**Nuclear protein localization protein 4 (NPL4) in Saccharomyces cerevisiae**

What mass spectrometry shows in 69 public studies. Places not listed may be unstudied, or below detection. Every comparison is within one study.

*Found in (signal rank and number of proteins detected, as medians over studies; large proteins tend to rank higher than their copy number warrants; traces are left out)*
• meiotic cells: #650 of 2600 (1 study)
• cultured cells: #1400 of 3400 (60 studies, middle half 1100 to 1700)
• colonies: #1400 of 2500 (1 study)

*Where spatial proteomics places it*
• nucleus: yeast cells

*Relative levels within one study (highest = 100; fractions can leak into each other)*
• fractions of cultured cells: ER membranes, Rtn1 immunoisolation 100, whole 83, crude membranes 57, carbonate-washed membranes 50
• fractions of cultured cells: 6,000 g pellet 100, 3,000 g pellet 69, 1,000 g pellet 68, cytosol 65, down to 78,000 g pellet 13

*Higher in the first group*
• tunicamycin (4 h) vs untreated, in wild-type Saccharomyces cerevisiae cells grown in SCD medium: 2× (n=4)
• 46 °C for 30 min vs 25 °C, in soluble fraction of Saccharomyces cerevisiae cultures: 2× (n=3)
• 37 °C for 60 min vs 25 °C, Hsf1-depleted Msn2/4-deleted cells, in Saccharomyces cerevisiae cells: 1.8× (n=3)
• 0.45 mM H2O2 (15 min) vs untreated, monosome fraction, in sucrose gradient fractions of formaldehyde-crosslinked cytoplasmic extracts from Saccharomyces cerevisiae BY4741 cells: 4.5× (n=4)
• 10 h vs 0 h in sporulation medium, in diploid SK1 budding yeast cells: 1.5× (n=3)
• 41°C for 4 h vs 25°C, in wild-type, in Saccharomyces cerevisiae BY4741 cells grown in YPD: 1.8× (n=3)
• 8 mM DTT (2 h) vs untreated, in whole-cell homogenate of Saccharomyces cerevisiae (strain SSY122) cells grown in SCD medium: 1.9× (n=3)
• 2 ug/ml tunicamycin (3 h) vs untreated, in whole-cell homogenate of Saccharomyces cerevisiae (strain SSY122) cells grown in SCD medium: 1.5× (n=3)
• prior heat shock vs no heat shock, 20 h glucose starvation with antimycin A, in haploid Saccharomyces cerevisiae cells grown in SCD medium: 1.6× (n=4)

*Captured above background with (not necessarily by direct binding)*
• HA-PUB1 mutant N pull-down vs background control pull-down, in anti-HA pull-downs from Saccharomyces cerevisiae cell lysates: 2.5× (n=5)
• Cdc48-FLAG pull-down vs untagged control, at 48 h of growth, in anti-FLAG pull-downs from Saccharomyces cerevisiae cells: quantified only in Cdc48 48 h (n=4)